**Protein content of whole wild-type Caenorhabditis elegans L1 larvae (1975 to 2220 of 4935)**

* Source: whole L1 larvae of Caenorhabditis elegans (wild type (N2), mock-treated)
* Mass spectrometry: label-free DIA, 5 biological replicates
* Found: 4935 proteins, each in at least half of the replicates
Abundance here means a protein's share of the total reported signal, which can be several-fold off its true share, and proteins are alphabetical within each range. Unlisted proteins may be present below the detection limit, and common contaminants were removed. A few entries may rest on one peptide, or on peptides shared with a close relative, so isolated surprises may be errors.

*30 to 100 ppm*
2O16 (2O16) [G5EC67]; 4D656 (Endoplasmic reticulum transmembrane protein) [G5EBI0]; aakg-1 (AMP-Activated protein Kinase Gamma subunit) [A0A1I6CM90]; abhd-3.2 (Protein abhd-3.2) [Q18610]; ace-3 (Carboxylic ester hydrolase) [Q9U295]; algn-2 (Asparagine Linked Glycosylation (ALG) homolog, Nematode) [Q19265]; alh-11 (ALdehyde deHydrogenase) [Q20352]; atf-7 (Transcription factor atf-7) [Q86MD3]; B0205.12 (YtxH domain-containing protein) [Q4W4Z5]; B0334.4 (PRELI/MSF1 domain-containing protein) [Q17476]; B0395.3 (Choline/carnitine acyltransferase domain-containing protein) [Q17499]; B0513.2 (THO complex subunit 7 homolog) [Q9U3S3]; BE0003N10.1 (polyribonucleotide nucleotidyltransferase) [Q965N3]; bpl-1 (Biotin Protein Ligase) [G5ECZ9]; C05D9.9 (TransThyretin-Related family domain) [H2KYG6]; C44E12.1 (Peptidase M20 dimerisation domain-containing protein) [Q18621]; C45B2.6 (phospholipase A2) [Q95YD2]; C47B2.9 (RNA-binding S4 domain-containing protein) [Q9U3L4]; C52A10.2 (Carboxylic ester hydrolase) [Q95YC3]; C55A6.3 (DeHydrogenases, Short chain) [P90778]; C55A6.7 (DeHydrogenases, Short chain) [P90781]; cdd-2 (Cytidine deaminase) [Q20628]; cdr-1 (CaDmium Responsive) [G5EE89]; ced-7 (ABC transporter ced-7) [P34358]; cfp-1 (CXXC-type zinc finger protein 1) [Q9XUE7]; chil-10 (CHItinase-Like) [Q18607]; chpf-1 (Calcineurin-like EF-Hand Protein Family member) [Q23643]; cku-80 (ATP-dependent DNA helicase II subunit 2) [Q21829].
clp-4 (Calpain clp-4) [Q8IAA9]; cox-15 (Cytochrome OXidase assembly protein) [Q22251]; cox-17 (Cytochrome OXidase assembly protein) [Q9TZ68]; cpn-4 (Calponin-homology (CH) domain-containing protein) [O44727]; csn-6 (COP9 signalosome complex subunit 6) [Q95PZ0]; cst-1 (Serine/threonine-protein kinase cst-1) [Q9NB31]; ctn-1 (Alpha-catulin) [G8JYB2]; daf-15 (Raptor N-terminal CASPase-like domain-containing protein) [G5EEV7]; daf-9 (3-ketosteroid oxygenase) [H2KYS3]; dcp-66 (Transcription factor dcp-66) [G5ED89]; del-6 (DEgenerin Like) [Q8MPW0]; dhs-20 (DeHydrogenases, Short chain) [Q20012]; dhs-29 (DeHydrogenases, Short chain) [Q19843]; dhs-30 (DeHydrogenases, Short chain) [Q65ZI3]; dnc-4 (DyNactin Complex component) [Q18194]; dnj-25 (Auxilin) [G5EDJ6]; dnj-9 (DNaJ domain (Prokaryotic heat shock protein)) [P91243]; elpc-1 (Elongator complex protein 1) [Q9N595]; ergo-1 (Piwi-like protein ergo-1) [O61931]; exc-9 (Cysteine-rich protein 1) [Q19641]; F10D7.5 (RING-type E3 ubiquitin transferase) [Q7JP66]; F10E7.11 (ELM2 domain-containing protein) [P91437]; F16B12.6 (AAA domain-containing protein) [Q93520]; F18H3.1 (SPRY domain-containing protein 7) [Q19577]; F20A1.10 (Transcellular chaperone signaling (X)cross tissue) [Q19616]; F20D1.3 (Protein Skeletor) [Q93535]; F21C10.9 (N-acetyltransferase domain-containing protein) [Q19661]; F28B3.10 (Chloride channel protein CLC-d) [Q95R11].
F40F8.5 (Secreted protein) [H2L296]; F43D2.6 (Uncharacterized protein) [Q564S3]; F44D12.2 (DUF7622 domain-containing protein) [Q20392]; F48C1.6 (OCIA domain-containing protein) [O01572]; F48E8.2 (E2F-associated phosphoprotein) [Q09395]; F52C12.6 (non-specific serine/threonine protein kinase) [B5WWL2]; F53E10.1 (MOSC domain-containing protein) [P91321]; F53F4.14 (Replication stress response regulator SDE2) [G5EC45]; F53F8.5 (SAM domain-containing protein) [O62258]; F55A12.5 (Telomere_reg-2 domain-containing protein) [O01756]; F56A11.5 (MOSC domain-containing protein) [O44517]; F58B3.6 (Interferon-related developmental regulator N-terminal domain-containing protein) [Q20965]; F59A2.5 (L antigen family member 3) [Q21019]; far-5 (Fatty Acid/Retinol binding protein) [Q19480]; fkb-4 (Peptidylprolyl isomerase) [Q23338]; gck-1 (Germinal center kinase 1) [H2L099]; gfat-2 (Glutamine-Fructose 6-phosphate AminoTransferase homolog) [Q19699]; git-1 (GIT1 (Mammalian G protein-coupled receptor kinase InTeractor 1) homolog) [Q19467]; glb-10 (GLoBin related) [Q18311]; glb-17 (GLoBin related) [Q20623]; glb-24 (GLoBin related) [E1B6T1]; gly-4 (Polypeptide N-acetylgalactosaminyltransferase 4) [Q8I136]; golg-2 (GOLGi associated coiled-coil protein homolog) [Q19989]; gst-16 (Glutathione S-Transferase) [Q93698]; H06H21.11 (Uncharacterized protein) [Q400L6]; H20J04.6 (Transmembrane protein 222) [Q9N5M3]; H28G03.2 (WW domain-binding protein 11) [H2L0D2]; haf-3 (HAlF transporter (PGP related)) [O17895].
hgrs-1 (Hepatocyte Growth factor-Regulated TK Substrate (HRS) family) [Q17796]; hid-1 (High temperature-Induced Dauer formation) [Q7Z135]; hoe-1 (Zinc phosphodiesterase ELAC protein 2 homolog) [O44476]; iars-2 (Isoleucyl Amino-acyl tRNA Synthetase) [E2JL04]; K01A2.5 (AB hydrolase-1 domain-containing protein) [Q9TZ58]; K01C8.1 (L-serine deaminase) [Q21080]; K07C11.4 (Carboxylic ester hydrolase) [Q21266]; K07C5.3 (PARP-type domain-containing protein) [Q21275]; K10C3.5 (Tr-type G domain-containing protein) [Q564S2]; kdin-1 (KiDINs220 (Vertebrate scaffold protein) homolog) [A0A061AL87]; klp-7 (Kinesin-like protein) [G5ED75]; kvs-5 (BTB domain-containing protein) [Q95XV8]; lact-1 (Beta-LACTamase domain containing) [Q20489]; lact-9 (Beta-LACTamase domain containing) [O62481]; lin-37 (Uncharacterized protein) [Q23482]; lmd-3 (LysM Domain (Peptidoglycan binding) protein) [H2L003]; lpin-1 (LiPIN (Mammalian lipodystrophy associated) homolog) [Q9XXT5]; lst-4 (Sorting nexin lst-4) [Q8I4E2]; M01F1.4 (Transmembrane protein 245) [Q21453]; M01G12.9 (Decapping nuclease) [O62317]; M02H5.8 (GTP cyclohydrolase) [A0A0K3AY18]; M106.3 (Prostaglandin reductase 2) [Q0G839]; M4.1 (FHA domain-containing protein) [U4PEB6]; map-1 (Methionine aminopeptidase) [Q965Y1]; mct-4 (MonoCarboxylate Transporter family) [H2L0E5]; mig-2 (Rac-like GTPase) [G5EBV3]; mlt-2 (ANK_REP_REGION domain-containing protein) [Q17583]; moc-2 (MOlybdenum Cofactor biosynthesis) [Q23069].
mpst-3 (Sulfurtransferase) [Q9XTW9]; mrp-4 (Multidrug resistance-associated protein 1) [G5EFP3]; mrpl-14 (Mitochondrial Ribosomal Protein, Large) [Q20430]; mrpl-2 (Mitochondrial Ribosomal Protein, Large) [O45110]; mvb-12 (MVB (Yeast MultiVesicular Body sorting factor) related) [Q17687]; natb-1 (N-terminal AceTyltransferase B (NatB) complex, catalytic subunit, homolog) [Q965S3]; nhr-140 (Nuclear Hormone Receptor family) [Q18394]; nstp-4 (UDP-N-acetylglucosamine/UDP-N-acetylgalactosamine transporter nstp-4) [O16658]; nsun-4 (5-cytosine rRNA methyltransferase nsun-4) [Q95XR2]; oat-1 (Multispecific organic anion transporter) [G5EDU0]; pcf-11 (Polyadenylation and cleavage factor homolog 11) [Q09345]; pde-6 (Probable 3',5'-cyclic phosphodiesterase pde-6) [Q9N2V9]; pfkb-1.2 (6-phosphofructo-2-kinase/fructose-2,6-bisphosphatase) [Q21122]; pid-3 (Protein pid-3) [O76616]; pis-1 (PIS (Pax-2, IA-1/6, Smad-2 interacting protein) homolog) [Q94046]; pmr-1 (Calcium-transporting ATPase) [G5EDU1]; ptl-1 (Microtubule-associated protein) [O02592]; R02F2.9 (Large ribosomal subunit protein mL62) [Q95QC2]; R03H10.1 (F-box associated domain-containing protein) [Q9GYL7]; R03H10.2 (Transmembrane protein) [Q9GYM4]; R05D11.4 (Probable ATP-dependent RNA helicase DDX52) [Q21736]; R10E4.1 (BTB domain-containing protein) [Q21899]; R13A5.10 (CMP/dCMP-type deaminase domain-containing protein) [Q95Y87]; R31.2 (ANK_REP_REGION domain-containing protein) [Q22015]; R53.5 (Peroxiredoxin-like 2A) [Q22020]; rcor-1 (REST corepressor rcor-1) [Q95Y41]; rpc-1 (DNA-directed RNA polymerase subunit) [Q18566]; rpc-11 (DNA-directed RNA polymerase subunit) [Q9N4B7].
rpi-2 (Protein XRP2) [Q966I6]; sacy-1 (Suppressor of ACY-4 sterility) [Q9N5K1]; sars-2 (Seryl Amino-acyl tRNA Synthetase) [G5EF77]; scav-3 (SCAVenger receptor (CD36 family) related) [Q9XTT3]; scav-6 (SCAVenger receptor (CD36 family) related) [Q19140]; sco-1 (SCO (Yeast Suppressor of Cytochrome Oxidase deficiency) homolog) [Q17557]; sec-24.2 (Yeast SEC homolog) [Q23368]; sel-1 (S5 DRBM domain-containing protein) [G5EFG0]; sir-2.1 (NAD-dependent protein deacetylase sir-2.1) [Q21921]; smk-1 (SMEK (Dictyostelium Suppressor of MEK null) homolog) [H2KYN6]; snfc-5 (SNF chromatin remodeling Complex component) [Q21831]; soap-1 (Sorting Of Apical Proteins) [O01485]; sph-1 (SynaptoPHysin) [O44511]; spon-1 (SPONdin (Extracellular matrix glycoprotein) family) [Q19305]; spp-8 (SaPosin-like Protein family) [Q18279]; sqst-2 (SeQueSTosome related) [Q9N3Z0]; srp-6 (Serine or cysteine protease inhibitor) [G5EFH4]; srp-7 (Serpin domain-containing protein) [A9Z1L1]; srr-4 (Serpentine Receptor, class R) [H2KYR4]; sul-2 (SULfatase domain protein) [Q18924]; sup-12 (SUPpressor) [H2L051]; swan-2 (Seven WD repeats, AN11 family) [Q93759]; syx-7 (t-SNARE coiled-coil homology domain-containing protein) [O62236]; szy-20 (Suppressor of zyg-1 protein 20) [G5EGU9]; T04A11.2 (Phenazine biosynthesis-like domain-containing protein) [G5ECB5]; T04B8.5 (Solute carrier family 12 member 9) [A0A0K3AX20]; T04F3.4 (EF-hand domain-containing protein) [Q22159]; T05F1.2 (F-box associated domain-containing protein) [Q9XUR4].
T06D8.9 (Store-operated calcium entry-associated regulatory factor) [Q22254]; T07E3.3 (DSBA-like thioredoxin domain-containing protein) [Q22312]; T10B11.6 (Transmembrane protein 53) [Q9TZH8]; T14B4.3 (VWFA domain-containing protein) [Q22482]; T16G1.9 (EIF3k) [Q9U367]; T19A5.1 (TPR_REGION domain-containing protein) [Q22554]; T20F5.6 (RING-type domain-containing protein) [P91482]; T22F7.4 (DUF19 domain-containing protein) [Q8MP14]; T24G10.2 (DM2 domain-containing protein) [Q22749]; T28D6.7 (START domain-containing protein 10) [O18155]; T28F4.5 (Mammalian cell Death Associated Protein related) [Q22850]; tag-280 (Transmembrane protein) [Q9U3J2]; tep-1 (TEP (ThiolEster containing Protein)) [O46015]; thoc-2 (THO Complex (Transcription factor/nuclear export) subunit) [Q18033]; thoc-3 (THO Complex (Transcription factor/nuclear export) subunit) [P91867]; trcs-2 (TRansport of membrane to Cell Surface) [Q22047]; trx-4 (Thioredoxin) [Q9TXY8]; ttr-25 (TransThyretin-Related family domain) [Q9XXQ6]; ttr-32 (TransThyretin-Related family domain) [Q95Y92]; ttr-5 (Transthyretin-like protein 5) [Q03575]; ttr-59 (TransThyretin-Related family domain) [H2KYJ2]; ubr-5 (UBR E3 ubiquitin ligase homolog) [G5EDT9]; ugt-12 (UDP-GlucuronosylTransferase) [O01614]; ugt-57 (UDP-GlucuronosylTransferase) [Q19082]; ugt-62 (UDP-glucuronosyltransferase) [Q21603]; unc-104 (Kinesin-like protein unc-104) [P23678]; unc-68 (Ryanodine receptor) [I2HAA6]; vha-20 (Vacuolar H ATPase) [Q9XTY9].
vps-26 (Vacuolar protein sorting-associated protein 26) [O01258]; vps-37 (Related to yeast Vacuolar Protein Sorting factor) [O44158]; vps-45 (Related to yeast Vacuolar Protein Sorting factor) [H2KYN0]; vps-60 (Related to yeast Vacuolar Protein Sorting factor) [O16458]; W02D3.12 (Succinate dehydrogenase assembly factor 4, mitochondrial) [Q8MQG6]; W09D10.4 (Protein phosphatase) [O18183]; W10G11.19 (DUF4105 domain-containing protein) [O44923]; wapl-1 (WAPL (Drosophila Wings APart-Like cohesin interactor)) [Q21843]; wdfy-2 (WD repeat and FYVE domain-containing protein 2) [Q18964]; wwp-1 (E3 ubiquitin-protein ligase wwp-1) [Q9N2Z7]; xrn-1 (5'-3' exoribonuclease 1) [Q9BHK7]; Y116A8C.30 (NADH dehydrogenase [ubiquinone] 1 alpha subcomplex subunit 12) [Q9U2S7]; Y119D3B.12 (LUC7 related splicing factor homolog) [H2L0S8]; Y32F6B.1 (Solute carrier organic anion transporter family member) [O62421]; Y37A1B.17 (SH3 domain-containing GRB2-like protein) [G5ECK4]; Y37A1B.5 (Methanethiol oxidase) [Q9XXF9]; Y38A10A.7 (N-alpha-acetyltransferase 40) [Q95X11]; Y39A3CL.1 (Minor tail protein) [Q9N412]; Y39A3CL.7 (Uncharacterized protein) [Q965X1]; Y39B6A.1 (Histidine-rich glycoprotein-like) [Q9NES7]; Y40B1B.7 (Coiled-coil domain-containing protein 86) [Q9XWP4]; Y43B11AR.1 (MS Related Protein) [Q9N3X4]; Y43C5A.2 (Fibrinogen C-terminal domain-containing protein) [Q9XXE9]; Y44E3A.4 (SH3 domain-containing protein) [Q6A573]; Y48A5A.3 (Ubiquinol-cytochrome-c reductase complex assembly factor 2) [G4SP89]; Y48C3A.20 (tRNA pseudouridine(55) synthase) [Q9U287]; Y48G10A.4 (INTegrator complex Subunit homolog) [H2KML7]; Y50D7A.10 (ADF-H domain-containing protein) [Q8IAA5].
Y50D7A.3 (phosphorylase kinase) [Q9N3L4]; Y53C10A.6 (Uncharacterized protein) [A5HWA4]; Y54G11A.2 (Coiled-coil domain-containing protein 25) [Q9XW03]; Y55F3BR.1 (ATP-dependent RNA helicase DDX1) [Q9N341]; Y55F3BR.6 (SHSP domain-containing protein) [A0A1I6CMC9]; Y62E10A.11 (Putative guanine nucleotide exchange factor MSS4 homolog) [Q9U1X4]; Y62E10A.6 (NADPH:adrenodoxin oxidoreductase, mitochondrial) [Q9U1X0]; Y62F5A.9 (Uncharacterized protein) [Q8T3A5]; Y71H2AM.2 (Phosphatidylinositol-4,5-bisphosphate 4-phosphatase) [Q9BL29]; Y71H2B.4 (Lipoprotein) [Q9N4F0]; Y72A10A.1 (F-box domain-containing protein) [A0A1C3NSM7]; Y73F8A.24 (General transcription factor IIH subunit 4) [D3NQB3]; Y76B12C.6 (TPR_REGION domain-containing protein) [U4PBZ1]; Y7A9A.1 (Gamma-glutamyltranspeptidase 1) [O18256]; Y87G2A.1 (Uncharacterized protein) [Q9U1Q6]; Y87G2A.13 (Lysosomal cobalamin transporter) [Q9U1P9]; yif-1 (YIP1-Interacting Factor homolog) [Q2PJ77]; zip-12 (BZIP transcription factor family) [Q9XW80]; ZK1058.5 (tRNA N(3)-methylcytidine methyltransferase) [Q23383]; ZK524.4 (SNF-related serine/threonine-protein kinase) [G5EFV2]; ZK858.6 (Transmembrane 9 superfamily member) [Q7YTF9]; ZK909.3 (Guanosine-3',5'-bis(diphosphate) 3'-pyrophosphohydrolase MESH1) [O18307].